## Mus musculus 5430402E10Rik, RIKEN cDNA 5430402E10 gene

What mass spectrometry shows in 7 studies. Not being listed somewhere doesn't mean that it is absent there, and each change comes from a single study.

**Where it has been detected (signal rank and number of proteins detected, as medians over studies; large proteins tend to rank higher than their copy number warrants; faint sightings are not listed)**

  feces (Mus musculus with microbial community) | rank 67 of 170 (1 study)
  forepaw | rank 680 of 1800 (1 study)
  cerebrospinal fluid | rank 1300 of 2200 (3 studies, 1200 to 1500)
  lung | rank 3800 of 7400 (2 studies, 2200 to 5400)